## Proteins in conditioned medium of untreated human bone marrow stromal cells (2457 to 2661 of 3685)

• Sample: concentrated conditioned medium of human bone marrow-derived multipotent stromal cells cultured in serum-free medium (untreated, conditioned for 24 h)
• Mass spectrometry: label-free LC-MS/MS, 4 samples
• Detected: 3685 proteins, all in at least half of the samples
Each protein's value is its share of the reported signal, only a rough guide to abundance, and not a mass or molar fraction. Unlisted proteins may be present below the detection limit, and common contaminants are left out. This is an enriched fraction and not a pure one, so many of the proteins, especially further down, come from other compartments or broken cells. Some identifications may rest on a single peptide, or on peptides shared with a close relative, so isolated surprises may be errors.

2457. DENND10/DENND10P1 DENN domain-containing protein 10; 22 ppm, known location: late endosome
2458. BDH2 Dehydrogenase/reductase SDR family member 6; 22 ppm, known location: cytoplasm
2459. PPFIA1 Liprin-alpha-1; 22 ppm, known location: cytoplasm and cell cortex
2460. SPP2 Secreted phosphoprotein 24; 22 ppm, known location: secreted
2461. PRPF8 Pre-mRNA-processing-splicing factor 8; 22 ppm, known location: nucleus
2462. EML3 Echinoderm microtubule-associated protein-like 3; 22 ppm, known location: cytoplasm and cytoskeleton
2463. Mgu Uroporphyrinogen-III synthase; 22 ppm, known location: cytoplasm and cytosol
2464. TRAPPC4 Trafficking protein particle complex subunit 4; 22 ppm, found in 3 of 4, known location: postsynaptic cell membrane and Golgi
2465. STXBP3 Syntaxin-binding protein 3; 22 ppm, known location: cytoplasm and cytosol
2466. PSME3IP1 PSME3-interacting protein; 22 ppm, found in 3 of 4, known location: nucleus
2467. RHOC Rho-related GTP-binding protein RhoC; 22 ppm, found in 3 of 4, known location: cell membrane and cleavage furrow
2468. PPP4R1 Serine/threonine-protein phosphatase 4 regulatory subunit 1; 22 ppm
2469. YTHDF3 YTH domain-containing family protein 3; 22 ppm, known location: cytoplasm and cytosol
2470. CBR3 Carbonyl reductase [NADPH] 3; 22 ppm, known location: cytoplasm
2471. CFD Complement factor D; 22 ppm, known location: secreted
2472. GNG2 Guanine nucleotide-binding protein G(I)/G(S)/G(O) subunit gamma-2; 22 ppm, known location: cell membrane
2473. GAP43 Neuromodulin; 22 ppm, known location: cell membrane and cell projection
2474. STX6 Syntaxin-6; 22 ppm, known location: Golgi and recycling endosome membrane
2475. NUBP1 Cytosolic Fe-S cluster assembly factor NUBP1; 22 ppm, known location: cytoplasm and nucleus
2476. PACS1 Phosphofurin acidic cluster sorting protein 1; 22 ppm, known location: Golgi
2477. COL11A2 Collagen alpha-2(XI) chain; 22 ppm, known location: secreted and extracellular space
2478. MRI1 Methylthioribose-1-phosphate isomerase; 22 ppm, known location: nucleus and cytoplasm
2479. RAB27B Ras-related protein Rab-27B; 22 ppm, known location: membrane and late endosome
2480. MGAT4B Alpha-1,3-mannosyl-glycoprotein 4-beta-N-acetylglucosaminyltransferase B; 22 ppm, known location: Golgi
2481. EIF2AK2 Interferon-induced, double-stranded RNA-activated protein kinase; 22 ppm, known location: cytoplasm and nucleus
2482. PLXND1 Plexin-D1; 22 ppm, found in 3 of 4, known location: cell membrane and cell projection
2483. LUC7L3 Luc7-like protein 3; 22 ppm, known location: nucleus
2484. ARL1 ADP-ribosylation factor-like protein 1; 22 ppm, known location: Golgi and membrane
2485. POLR2C DNA-directed RNA polymerase II subunit RPB3; 22 ppm, found in 3 of 4, known location: nucleus
2486. WLS Protein wntless homolog; 22 ppm, known location: Golgi and cytoplasmic vesicle membrane
2487. EPHA7/EPHB2 Ephrin type-A receptor 7; 22 ppm, known location: cell membrane
2488. RBKS Ribokinase; 22 ppm, known location: cytoplasm and nucleus
2489. NUDCD2 NudC domain-containing protein 2; 22 ppm, known location: chromosome and centromere
2490. EFL1 Elongation factor-like GTPase 1; 22 ppm
2491. LMCD1 LIM and cysteine-rich domains protein 1; 22 ppm, known location: cytoplasm and nucleus
2492. ELP2 Elongator complex protein 2; 21 ppm, known location: cytoplasm and nucleus
2493. JUP Junction plakoglobin; 21 ppm, known location: cell junction and adherens junction
2494. POGLUT1 Protein O-glucosyltransferase 1; 21 ppm, known location: endoplasmic reticulum
2495. PDE5A cGMP-specific 3',5'-cyclic phosphodiesterase; 21 ppm
2496. WNT5B Protein Wnt-5b; 21 ppm, found in 3 of 4, known location: secreted and extracellular space
2497. EIPR1 EARP and GARP complex-interacting protein 1; 21 ppm, known location: Golgi
2498. ERH Enhancer of rudimentary homolog; 21 ppm, known location: nucleus
2499. SEC11A Signal peptidase complex catalytic subunit SEC11A; 21 ppm, known location: endoplasmic reticulum
2500. AKR7A2 Aflatoxin B1 aldehyde reductase member 2; 21 ppm, known location: mitochondrion and Golgi
2501. KPNA6 Importin subunit alpha-7; 21 ppm
2502. ARHGAP17 Rho GTPase-activating protein 17; 21 ppm, known location: membrane and cytoplasm
2503. GALM Galactose mutarotase; 21 ppm, known location: cytoplasm
2504. COG7 Conserved oligomeric Golgi complex subunit 7; 21 ppm, found in 3 of 4, known location: Golgi
2505. HADHB Trifunctional enzyme subunit beta, mitochondrial; 21 ppm, known location: mitochondrion and endoplasmic reticulum
2506. GEMIN5 Gem-associated protein 5; 21 ppm, known location: nucleus and nucleoplasm
2507. DUSP23 Dual specificity protein phosphatase 23; 21 ppm, found in 3 of 4, known location: cytoplasm and cytosol
2508. COMMD2 COMM domain-containing protein 2; 21 ppm, known location: cytoplasm
2509. PDE12 2',5'-phosphodiesterase 12; 21 ppm, found in 3 of 4, known location: mitochondrion
2510. DDR1 Epithelial discoidin domain-containing receptor 1; 21 ppm, found in 3 of 4, known location: cell membrane and secreted
2511. PTPRU Receptor-type tyrosine-protein phosphatase U; 21 ppm, known location: cell junction and cell membrane
2512. ATP6V0A1 V-type proton ATPase 116 kDa subunit a 1; 21 ppm, found in 3 of 4, known location: cytoplasmic vesicle and clathrin-coated vesicle membrane
2513. EIF2B2 Translation initiation factor eIF2B subunit beta; 21 ppm, known location: cytoplasm and cytosol
2514. COL5A3 Collagen alpha-3(V) chain; 21 ppm, known location: secreted and extracellular space
2515. TGFBR2 TGF-beta receptor type-2; 21 ppm, known location: cell membrane and membrane raft
2516. CCDC22 Coiled-coil domain-containing protein 22; 21 ppm, known location: endosome and cytoplasm
2517. CLUH Clustered mitochondria protein homolog; 21 ppm, known location: cytoplasm and cytoplasmic granule
2518. ERC1 ELKS/Rab6-interacting/CAST family member 1; 21 ppm, known location: cytoplasm and cytoskeleton
2519. UBXN4 UBX domain-containing protein 4; 21 ppm, known location: endoplasmic reticulum and nucleus
2520. WNK1 Serine/threonine-protein kinase WNK1; 21 ppm, known location: cytoplasm and nucleus
2521. TGOLN2 Trans-Golgi network integral membrane protein 2; 21 ppm, known location: cell membrane and Golgi
2522. GTF2I General transcription factor II-I; 21 ppm, known location: cytoplasm and nucleus
2523. FAM107B Protein FAM107B; 21 ppm
2524. BICD2 Protein bicaudal D homolog 2; 21 ppm, known location: Golgi and cytoplasm
2525. BID BH3-interacting domain death agonist; 21 ppm, known location: cytoplasm and mitochondrion
2526. SGTB Small glutamine-rich tetratricopeptide repeat-containing protein beta; 21 ppm
2527. MTR Methionine synthase; 21 ppm, known location: cytoplasm
2528. ARIH1 E3 ubiquitin-protein ligase ARIH1; 21 ppm, known location: cytoplasm and nucleus
2529. TBCD Tubulin-specific chaperone D; 21 ppm, known location: cell junction and tight junction
2530. SEMA5A Semaphorin-5A; 21 ppm, known location: membrane
2531. TXNRD2 Thioredoxin reductase 2, mitochondrial; 21 ppm, known location: mitochondrion
2532. NADSYN1 Glutamine-dependent NAD(+) synthetase; 21 ppm
2533. RBPMS RNA-binding protein with multiple splicing; 21 ppm, known location: nucleus and cytoplasm
2534. CD99L2 CD99 antigen-like protein 2; 21 ppm, known location: cell membrane and cell junction
2535. ARSK Arylsulfatase K; 20 ppm, known location: secreted and lysosome
2536. CRISPLD2 Cysteine-rich secretory protein LCCL domain-containing 2; 20 ppm, known location: secreted
2537. NCEH1 Neutral cholesterol ester hydrolase 1; 20 ppm, found in 3 of 4, known location: cell membrane and microsome
2538. PDGFD Platelet-derived growth factor D; 20 ppm, found in 3 of 4, known location: secreted
2539. TOP1 DNA topoisomerase 1; 20 ppm, known location: nucleus and nucleolus
2540. RAB1C/RAB1B Putative Ras-related protein Rab-1C; 20 ppm, known location: membrane and cytoplasm
2541. THTPA Thiamine-triphosphatase; 20 ppm, found in 2 of 4, known location: cytoplasm
2542. PKIG cAMP-dependent protein kinase inhibitor gamma; 20 ppm
2543. PPT2 Lysosomal thioesterase PPT2; 20 ppm, found in 3 of 4, known location: lysosome
2544. FXR1/FXR2 RNA-binding protein FXR1; 20 ppm, known location: cytoplasm and cytoplasmic ribonucleoprotein granule
2545. TRMT112 Multifunctional methyltransferase subunit TRM112-like protein; 20 ppm, known location: nucleus and nucleoplasm
2546. SRP68 Signal recognition particle subunit SRP68; 20 ppm, known location: cytoplasm and nucleus
2547. PSMG3 Proteasome assembly chaperone 3; 20 ppm
2548. RUFY1 RUN and FYVE domain-containing protein 1; 20 ppm, known location: early endosome membrane
2549. WASH2P/WASH3P/WASH6P/… WAS protein family homolog 2; 20 ppm, known location: early endosome membrane and recycling endosome membrane
2550. SNCG Gamma-synuclein; 20 ppm, known location: cytoplasm and perinuclear region
2551. RPAP3 RNA polymerase II-associated protein 3; 20 ppm
2552. UGGT2 UDP-glucose:glycoprotein glucosyltransferase 2; 20 ppm, known location: endoplasmic reticulum
2553. PSMG2 Proteasome assembly chaperone 2; 20 ppm, known location: nucleus
2554. MYL6B Myosin light chain 6B; 20 ppm, found in 3 of 4
2555. CD58 Lymphocyte function-associated antigen 3; 20 ppm, known location: cell membrane
2556. THOC3 THO complex subunit 3; 20 ppm, found in 2 of 4, known location: nucleus
2557. ADRM1 Proteasomal ubiquitin receptor ADRM1; 20 ppm, known location: cytoplasm and nucleus
2558. ABHD11 sn-1-specific diacylglycerol lipase ABHD11; 20 ppm, known location: mitochondrion
2559. GID8 Glucose-induced degradation protein 8 homolog; 20 ppm, found in 3 of 4, known location: cytoplasm and nucleus
2560. SRP72 Signal recognition particle subunit SRP72; 20 ppm, known location: cytoplasm and endoplasmic reticulum
2561. TMEM200A Transmembrane protein 200A; 20 ppm, found in 3 of 4, known location: membrane
2562. BLOC1S1 Biogenesis of lysosome-related organelles complex 1 subunit 1; 20 ppm, known location: mitochondrion and cytoplasm
2563. OXSM 3-oxoacyl-[acyl-carrier-protein] synthase, mitochondrial; 20 ppm, found in 3 of 4, known location: mitochondrion
2564. RGN Regucalcin; 20 ppm, known location: cytoplasm
2565. MAP1S Microtubule-associated protein 1S; 20 ppm, found in 3 of 4, known location: nucleus and cytoplasm
2566. CRELD2 Protein disulfide isomerase CRELD2; 20 ppm, known location: endoplasmic reticulum
2567. DEK Protein DEK; 20 ppm, known location: nucleus
2568. SNW1 SNW domain-containing protein 1; 20 ppm, found in 3 of 4, known location: nucleus
2569. ATP5F1C ATP synthase F(1) complex subunit gamma, mitochondrial; 20 ppm, known location: mitochondrion
2570. COX7A2 Cytochrome c oxidase subunit 7A2, mitochondrial; 20 ppm, known location: mitochondrion
2571. NCK1 SH2/SH3 adapter protein NCK1; 20 ppm, known location: cytoplasm and endoplasmic reticulum
2572. LSM7 U6 snRNA-associated Sm-like protein LSm7; 20 ppm, found in 3 of 4, known location: nucleus
2573. PCSK1 Neuroendocrine convertase 1; 20 ppm, known location: cytoplasmic vesicle and secretory vesicle
2574. UBL5 Ubiquitin-like protein 5; 20 ppm, known location: cytoplasm and nucleus
2575. SERPINB9 Serpin B9; 20 ppm, found in 3 of 4, known location: cytoplasm
2576. CBFB Core-binding factor subunit beta; 20 ppm, known location: nucleus
2577. CFAP20 Cilia- and flagella-associated protein 20; 20 ppm, known location: nucleus and cytoplasm
2578. ELMO2 Engulfment and cell motility protein 2; 20 ppm, known location: cytoplasm and cytosol
2579. CYB5B Cytochrome b5 type B; 20 ppm, known location: mitochondrion
2580. CSNK2B Casein kinase II subunit beta; 19 ppm, found in 3 of 4, known location: nucleus
2581. PSMG4 Proteasome assembly chaperone 4; 19 ppm, found in 3 of 4
2582. TMX3 Protein disulfide-isomerase TMX3; 19 ppm, known location: endoplasmic reticulum
2583. CUL3 Cullin-3; 19 ppm, known location: nucleus and Golgi
2584. MAPK9 Mitogen-activated protein kinase 9; 19 ppm, known location: cytoplasm and nucleus
2585. TRIM25 E3 ubiquitin/ISG15 ligase TRIM25; 19 ppm, known location: cytoplasm and stress granule
2586. ANK3 Ankyrin-3; 19 ppm, found in 3 of 4, known location: cytoplasm and cytoskeleton
2587. CDKN1A Cyclin-dependent kinase inhibitor 1; 19 ppm, found in 3 of 4, known location: cytoplasm and nucleus
2588. NHP2 H/ACA ribonucleoprotein complex subunit 2; 19 ppm, found in 3 of 4, known location: nucleus and nucleolus
2589. RAB8B Ras-related protein Rab-8B; 19 ppm, known location: cell membrane and cytoplasmic vesicle
2590. RELA Transcription factor p65; 19 ppm, known location: nucleus and cytoplasm
2591. MAMDC2 MAM domain-containing protein 2; 19 ppm, known location: secreted and extracellular space
2592. GOLIM4 Golgi integral membrane protein 4; 19 ppm, known location: Golgi and endosome membrane
2593. DDRGK1 DDRGK domain-containing protein 1; 19 ppm, known location: endoplasmic reticulum
2594. RBM14 RNA-binding protein 14; 19 ppm, known location: nucleus and nucleolus
2595. MYLK4/MYLK3/MYLK2 Myosin light chain kinase family member 4; 19 ppm
2596. WDFY1 WD repeat and FYVE domain-containing protein 1; 19 ppm, known location: early endosome
2597. SLC25A5 ADP/ATP translocase 2; 19 ppm, found in 3 of 4, known location: mitochondrion and membrane
2598. ECE1 Endothelin-converting enzyme 1; 19 ppm, found in 3 of 4, known location: cell membrane
2599. NCAM2 Neural cell adhesion molecule 2; 19 ppm, found in 3 of 4, known location: cell membrane
2600. SNAPIN SNARE-associated protein Snapin; 19 ppm, known location: membrane and cytoplasm
2601. ARHGEF1 Rho guanine nucleotide exchange factor 1; 19 ppm, known location: cytoplasm and membrane
2602. DUS3L tRNA-dihydrouridine(47) synthase [NAD(P)(+)]-like; 19 ppm
2603. ARHGDIB Rho GDP-dissociation inhibitor 2; 19 ppm, known location: cytoplasm and cytosol
2604. PARP1 Poly [ADP-ribose] polymerase 1; 19 ppm, known location: chromosome and nucleus
2605. BCAM Basal cell adhesion molecule; 19 ppm, known location: cell membrane
2606. GPX4 Phospholipid hydroperoxide glutathione peroxidase GPX4; 19 ppm, found in 3 of 4, known location: mitochondrion and cytoplasm
2607. TCEAL4 Transcription elongation factor A protein-like 4; 19 ppm, known location: nucleus
2608. RPIA Ribose-5-phosphate isomerase; 19 ppm
2609. CHPF2 Chondroitin sulfate glucuronyltransferase; 19 ppm, known location: Golgi
2610. UACA Uveal autoantigen with coiled-coil domains and ankyrin repeats; 19 ppm, known location: nucleus and cytoplasm
2611. SLC52A2 Solute carrier family 52, riboflavin transporter, member 2; 19 ppm, known location: cell membrane
2612. CTNNBL1 Beta-catenin-like protein 1; 19 ppm, found in 3 of 4, known location: nucleus and cytoplasm
2613. ZFAND1 AN1-type zinc finger protein 1; 19 ppm, found in 3 of 4, known location: cytoplasm and stress granule
2614. CPE Carboxypeptidase E; 19 ppm, known location: cytoplasmic vesicle and secretory vesicle
2615. FAM120A Constitutive coactivator of PPAR-gamma-like protein 1; 19 ppm, found in 3 of 4, known location: cytoplasm and cell membrane
2616. BPGM Bisphosphoglycerate mutase; 19 ppm
2617. MAD2L1 Mitotic spindle assembly checkpoint protein MAD2A; 19 ppm, found in 3 of 4, known location: nucleus and chromosome
2618. RAB32 Ras-related protein Rab-32; 19 ppm, known location: mitochondrion and cytoplasmic vesicle
2619. NAE1 NEDD8-activating enzyme E1 regulatory subunit; 19 ppm, known location: cell membrane
2620. RABGAP1L Rab GTPase-activating protein 1-like; 19 ppm, known location: cytoplasmic vesicle and early endosome
2621. WASHC2C/WASHC2A WASH complex subunit 2C; 19 ppm, known location: early endosome membrane and cell membrane
2622. NIPSNAP1 Protein NipSnap homolog 1; 19 ppm, found in 3 of 4, known location: mitochondrion
2623. SHOC2 Leucine-rich repeat protein SHOC-2; 19 ppm, known location: cytoplasm and nucleus
2624. HBS1L HBS1-like protein; 19 ppm, found in 3 of 4, known location: cytoplasm
2625. SQSTM1 Sequestosome-1; 19 ppm, known location: cytoplasmic vesicle and autophagosome
2626. CLIP2 CAP-Gly domain-containing linker protein 2; 19 ppm, known location: cytoplasm and cytoskeleton
2627. EVA1A Protein eva-1 homolog A; 19 ppm, found in 2 of 4, known location: endoplasmic reticulum and lysosome
2628. VPS45 Vacuolar protein sorting-associated protein 45; 19 ppm, known location: Golgi and endosome membrane
2629. UBE2O (E3-independent) E2 ubiquitin-conjugating enzyme; 19 ppm, known location: cytoplasm and nucleus
2630. GIGYF2 GRB10-interacting GYF protein 2; 19 ppm
2631. ARFGAP2 ADP-ribosylation factor GTPase-activating protein 2; 19 ppm, found in 3 of 4, known location: cytoplasm and Golgi
2632. WBP2 WW domain-binding protein 2; 19 ppm, known location: cytoplasm and nucleus
2633. GSKIP GSK3B-interacting protein; 19 ppm, known location: cytoplasm and nucleus
2634. EDEM3 ER degradation-enhancing alpha-mannosidase-like protein 3; 19 ppm, found in 3 of 4, known location: endoplasmic reticulum
2635. UAP1L1 UDP-N-acetylhexosamine pyrophosphorylase-like protein 1; 19 ppm, found in 3 of 4
2636. COMMD3 COMM domain-containing protein 3; 19 ppm, found in 3 of 4, known location: cytoplasm and nucleus
2637. LRPPRC Leucine-rich PPR motif-containing protein, mitochondrial; 18 ppm, known location: mitochondrion and nucleus
2638. COPG2 Coatomer subunit gamma-2; 18 ppm, known location: cytoplasm and cytosol
2639. NUDT16 U8 snoRNA-decapping enzyme; 18 ppm, known location: nucleus and nucleoplasm
2640. GMPPA Mannose-1-phosphate guanylyltransferase regulatory subunit alpha; 18 ppm, known location: cytoplasm
2641. STRN4 Striatin-4; 18 ppm, found in 3 of 4, known location: cytoplasm
2642. PTP4A1 Protein tyrosine phosphatase type IVA 1; 18 ppm, known location: cell membrane and early endosome
2643. LBR Delta(14)-sterol reductase LBR; 18 ppm, known location: nucleus and endoplasmic reticulum
2644. STK10 Serine/threonine-protein kinase 10; 18 ppm, known location: cell membrane
2645. UFL1 E3 UFM1-protein ligase 1; 18 ppm, known location: endoplasmic reticulum and cytoplasm
2646. FNTB Protein farnesyltransferase subunit beta; 18 ppm
2647. SPAG7 Sperm-associated antigen 7; 18 ppm, known location: nucleus
2648. GGACT Gamma-glutamylaminecyclotransferase; 18 ppm
2649. CCDC43 Coiled-coil domain-containing protein 43; 18 ppm
2650. TSC22D1/TSC22D2 TSC22 domain family protein 1; 18 ppm, found in 3 of 4, known location: cytoplasm and nucleus
2651. SDHB Succinate dehydrogenase [ubiquinone] iron-sulfur subunit, mitochondrial; 18 ppm, found in 3 of 4, known location: mitochondrion
2652. PLPBP Pyridoxal phosphate homeostasis protein; 18 ppm
2653. DPY30 Protein dpy-30 homolog; 18 ppm, found in 3 of 4, known location: nucleus and Golgi
2654. ARFIP1 Arfaptin-1; 18 ppm, known location: Golgi
2655. DCBLD1 Discoidin, CUB and LCCL domain-containing protein 1; 18 ppm, found in 3 of 4, known location: membrane
2656. TMED7 Transmembrane emp24 domain-containing protein 7; 18 ppm, known location: endoplasmic reticulum and Golgi
2657. SLC38A10 Solute carrier family 38 member 10; 18 ppm, known location: membrane
2658. VPS28 Vacuolar protein sorting-associated protein 28 homolog; 18 ppm, known location: cell membrane and late endosome membrane
2659. OGN Mimecan; 18 ppm, known location: secreted and extracellular space
2660. SNU13 NHP2-like protein 1; 18 ppm, known location: nucleus and nucleolus
2661. RPA1 Replication protein A 70 kDa DNA-binding subunit; 18 ppm, known location: nucleus and pml body